Ubiquitin-fold modifier 1 (Ufm1) in Mus musculus (entries 1 to 153 of 307)

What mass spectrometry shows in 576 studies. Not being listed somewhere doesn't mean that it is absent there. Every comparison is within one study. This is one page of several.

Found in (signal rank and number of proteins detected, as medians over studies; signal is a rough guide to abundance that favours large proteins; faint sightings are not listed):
• pancreatic beta cells: rank 130 of 2700 (2 studies, 59 to 200)
• prostate: rank 170 of 3100 (2 studies, 150 to 200)
• renal proximal tubule cells: rank 200 of 2000 (1 study)
• astrocytes: rank 410 of 6800 (2 studies, 200 to 620)
• pancreas: rank 390 of 4800 (4 studies, 320 to 860)
• pluripotent stem cells: rank 460 of 7000 (1 study)
• embryonic cerebral cortex: rank 480 of 6200 (2 studies, 350 to 610)
• intestine: rank 650 of 7800 (2 studies, 500 to 790)
• pancreatic islets: rank 550 of 5500 (7 studies, 83 to 1500)
• Paneth cells: rank 560 of 4600 (1 study)
• cultured microglia: rank 700 of 7000 (1 study)
• Paneth cells (Mus musculus with Salmonella enterica): rank 570 of 4600 (1 study)
• Hepa 1-6 cells: rank 750 of 6100 (2 studies, 410 to 1100)
• BV-2 cells: rank 630 of 4300 (4 studies, 460 to 790)
• stomach: rank 910 of 8000 (2 studies, 590 to 1200)
• 3T3-L1 adipocytes: rank 560 of 3000 (1 study)
• gonadal white adipocytes: rank 900 of 7600 (1 study)
• Pfa1 cells: rank 660 of 4100 (1 study)
• Hoxb8-derived macrophages: rank 740 of 5100 (2 studies, 460 to 1000)
• macrophages: rank 780 of 5500 (2 studies, 320 to 1200)
• muscle-tendon junction: rank 620 of 3400 (1 study)
• peritoneal macrophages: rank 880 of 6800 (1 study)
• intestinal epithelial cells: rank 920 of 7300 (1 study)
• blood plasma: rank 550 of 2400 (1 study)
• bone marrow-derived macrophages (Mus musculus with Mycobacterium avium): rank 530 of 2100 (1 study)
• IMG microglial cells: rank 1000 of 7700 (2 studies, 540 to 1500)
• thymus: rank 1000 of 7900 (2 studies, 920 to 1100)
• neuroblastoma tumor: rank 1100 of 8200 (2 studies, 580 to 1600)
• C2C12 myotubes: rank 730 of 3800 (3 studies, 390 to 2600)
• pancreatic cancer cells: rank 1000 of 7100 (1 study)
• pancreatic epithelial cells: rank 890 of 5400 (1 study)
• jejunum: rank 890 of 5400 (3 studies, 860 to 2100)
• hematopoietic progenitor cells: rank 990 of 6600 (1 study)
• NIH-3T3 cells: rank 870 of 4900 (7 studies, 750 to 2100)
• spleen: rank 1100 of 7800 (8 studies, middle half 830 to 1500)
• pericytes: rank 900 of 5000 (1 study)
• mammary tumor cells: rank 700 of 2800 (2 studies, 460 to 930)
• subcutaneous white adipose tissue: rank 1100 of 6900 (2 studies, 1000 to 1200)
• cerebellum: rank 1000 of 5500 (9 studies, middle half 960 to 1300)
• Renca cells: rank 420 of 920 (1 study)
• epididymal white adipose tissue: rank 1000 of 5500 (4 studies, 660 to 1500)
• submandibular gland: rank 890 of 3900 (1 study)
• lacrimal gland: rank 550 of 1500 (1 study)
• BMA3.1A7 cells: rank 1100 of 5500 (1 study)
• visceral adipose tissue: rank 1200 of 6300 (2 studies, 860 to 1500)
• back skin: rank 900 of 3600 (1 study)
• Hoxb8 progenitor cells: rank 1000 of 4800 (1 study)
• primary hepatocytes: rank 1100 of 4900 (2 studies, 360 to 1800)
• bEnd.3 cells: rank 1100 of 5300 (2 studies, 670 to 1600)
• soleus muscle: rank 1000 of 4200 (5 studies, 660 to 1600)
• hypothalamus: rank 1200 of 6200 (6 studies, 520 to 3300)
• AML12 cells: rank 1000 of 4100 (3 studies, 850 to 1800)
• blastocyst: rank 1000 of 4300 (2 studies, 600 to 1500)
• calvarial osteoblasts: rank 1100 of 4800 (1 study)
• subcutaneous adipose tissue: rank 1300 of 6200 (2 studies, 880 to 1700)
• sublingual gland: rank 1000 of 3900 (1 study)
• cochlea: rank 630 of 1500 (1 study)
• natural killer cells: rank 1100 of 4600 (2 studies, 780 to 1500)
• mast cells: rank 1400 of 6600 (1 study)
• GT1-7 cells: rank 1000 of 3700 (1 study)
• activated T cells: rank 820 of 2300 (1 study)
• cecum: rank 1100 of 4200 (1 study)
• neocortex: rank 1200 of 5100 (1 study)
• spinal cord macrophages: rank 1600 of 8400 (1 study)
• Neuro-2a cells: rank 1500 of 7200 (2 studies, 680 to 2300)
• spinal cord: rank 1000 of 3300 (5 studies, 820 to 1800)
• bone marrow-derived macrophages: rank 1100 of 3600 (11 studies, middle half 820 to 1400)
• microglia: rank 1400 of 6000 (9 studies, middle half 1300 to 1800)
• immortalized bone marrow-derived macrophages: rank 1100 of 3900 (4 studies, 860 to 1700)
• liver: rank 1300 of 4800 (74 studies, middle half 870 to 2000)
• forepaw: rank 1100 of 3500 (1 study)
• embryonic fibroblasts: rank 1400 of 5500 (21 studies, middle half 870 to 1800)
• femur: rank 1500 of 6200 (1 study)
• cortical neurons: rank 1400 of 5200 (8 studies, middle half 970 to 2700)
• bone marrow stromal cells: rank 540 of 800 (1 study)
• neural progenitor cells: rank 1300 of 4600 (2 studies, 1300 to 1400)
• preCFU-E bone marrow progenitors: rank 1300 of 4400 (1 study)
• lung: rank 1500 of 5700 (16 studies, middle half 1100 to 2000)
• blood progenitor cells: rank 1800 of 8300 (1 study)
• colon epithelial cells: rank 1300 of 4700 (3 studies, 970 to 2600)
• activated B cells: rank 1700 of 7800 (2 studies, 1200 to 2200)
• NCU10K cells: rank 1200 of 3600 (1 study)
• J774A.1 cells: rank 1500 of 5900 (1 study)
• tenocytes: rank 1500 of 6200 (1 study)
• kidney tubules: rank 1500 of 6100 (2 studies, 1200 to 1800)
• colon: rank 1100 of 3300 (10 studies, middle half 790 to 1500)
• Pfa1 embryonic fibroblasts: rank 870 of 1900 (1 study)
• pelvis: rank 1600 of 6100 (1 study)
• brown adipose tissue: rank 1500 of 5300 (6 studies, 970 to 2900)
• ovary: rank 1700 of 6900 (2 studies, 1200 to 2200)
• kidney abscess (Mus musculus with Staphylococcus aureus): rank 920 of 2100 (1 study)
• muscle stem cells: rank 1600 of 5900 (2 studies, 1400 to 1700)
• peripheral nerve: rank 1100 of 2900 (1 study)
• leukemia stem cells: rank 1600 of 6100 (2 studies, 1500 to 1700)
• embryonic stem cells: rank 1500 of 5000 (22 studies, middle half 880 to 2100)
• gastrocnemius muscle: rank 1300 of 3800 (4 studies, 920 to 2000)
• cytotoxic T cells: rank 1700 of 6600 (5 studies, 560 to 1700)
• hippocampal CA pyramidal cell layer: rank 1300 of 3800 (1 study)
• CD8+ T cells: rank 1700 of 6600 (13 studies, middle half 1100 to 2500)
• right ventricle: rank 1500 of 5000 (2 studies, 990 to 2000)
• dentate gyrus: rank 1400 of 4700 (1 study)
• skeletal muscle: rank 1200 of 3300 (11 studies, middle half 990 to 1400)
• tendon: rank 1100 of 3000 (2 studies)
• granulosa cells: rank 1200 of 3200 (1 study)
• small cell lung cancer cells: rank 1600 of 5700 (1 study)
• lung fibroblasts: rank 1800 of 7100 (1 study)
• cortico-hippocampal neurons: rank 1300 of 3800 (1 study)
• quadriceps muscle: rank 1200 of 3100 (3 studies, 1200 to 1900)
• forearm bone: rank 1700 of 6400 (1 study)
• preosteoclasts: rank 1600 of 5600 (1 study)
• bone marrow neutrophils: rank 1300 of 3700 (2 studies, 730 to 1900)
• dentate gyrus granule cell layer: rank 1300 of 3700 (1 study)
• brain: rank 1500 of 4900 (30 studies, middle half 1000 to 2000)
• frontal cortex: rank 1600 of 5400 (2 studies, 1400 to 1800)
• cultured hippocampal neurons: rank 1500 of 4400 (1 study)
• preMegE bone marrow progenitors: rank 1500 of 4200 (1 study)
• kidney: rank 1700 of 5500 (16 studies, middle half 1500 to 1900)
• striatum: rank 1800 of 6100 (6 studies, 1000 to 5700)
• hippocampus: rank 1600 of 4800 (25 studies, middle half 1300 to 1800)
• cerebral cortex: rank 1700 of 5400 (10 studies, middle half 1400 to 2300)
• Hoxb8-derived neutrophils: rank 1400 of 3900 (1 study)
• C2C12 cells: rank 1800 of 6100 (2 studies, 850 to 2700)
• splenic red pulp macrophages: rank 1800 of 6400 (1 study)
• testis: rank 1700 of 5500 (8 studies, middle half 1600 to 2100)
• pancreatic cancer organoids: rank 1700 of 5100 (1 study)
• retina: rank 1700 of 5300 (6 studies, 1400 to 2200)
• glomerulus: rank 1800 of 6100 (5 studies, 760 to 3700)
• right atrium: rank 1700 of 5500 (1 study)
• hepatocytes: rank 1700 of 5300 (4 studies, 220 to 2700)
• cortical projection neurons: rank 890 of 1400 (1 study)
• intestinal organoids: rank 1600 of 4600 (3 studies, 1500 to 2000)
• rectus femoris muscle: rank 1200 of 2700 (1 study)
• kidney cortex: rank 1000 of 1800 (1 study)
• spermatocytes: rank 2000 of 7000 (1 study)
• left ventricle: rank 1700 of 4900 (3 studies, 1000 to 3200)
• CD4+ T cells: rank 2000 of 6600 (8 studies, middle half 1200 to 3000)
• lens fiber cells: rank 1200 of 2300 (1 study)
• peritoneal exudate cells: rank 1700 of 4700 (1 study)
• colon (Mus musculus with Citrobacter rodentium): rank 1700 of 4700 (1 study)
• RAW264.7 cells: rank 1800 of 5100 (4 studies, 620 to 2700)
• motor cortex: rank 1100 of 2100 (1 study)
• kidney glomerulus: rank 2300 of 8800 (1 study)
• LSK hematopoietic stem and progenitor cells: rank 970 of 1500 (1 study)
• abscess interface (Mus musculus with Staphylococcus aureus): rank 1200 of 2200 (1 study)
• brainstem: rank 1800 of 5000 (2 studies, 1400 to 2100)
• left atrium: rank 1800 of 5500 (1 study)
• C2C12 myoblasts: rank 1000 of 1700 (1 study)
• full-grown oocytes: rank 1200 of 2200 (1 study)
• bone marrow pro/pre-B cells: rank 1600 of 4200 (1 study)
• cortex: rank 1600 of 4200 (3 studies, 890 to 1900)
• LM3 cells: rank 1900 of 5800 (1 study)
• brain endothelial cells: rank 1800 of 4900 (4 studies, 1400 to 3000)
• hepatoma cells: rank 2400 of 8600 (1 study)